Title: kgd, Multifunctional 2-oxoglutarate metabolism enzyme in Mycolicibacterium smegmatis

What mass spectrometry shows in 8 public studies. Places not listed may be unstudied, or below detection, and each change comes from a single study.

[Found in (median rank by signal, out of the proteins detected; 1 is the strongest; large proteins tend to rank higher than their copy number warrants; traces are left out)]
- cultured cells: no. 110 of 2800 (7 studies, 50 to 600)

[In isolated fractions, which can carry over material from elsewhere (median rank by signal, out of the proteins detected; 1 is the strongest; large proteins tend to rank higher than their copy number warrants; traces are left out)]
- cultured cells, soluble fraction: no. 24 of 1600 (1 study)
- cultured cells, ribosomes: no. 70 of 3100 (1 study)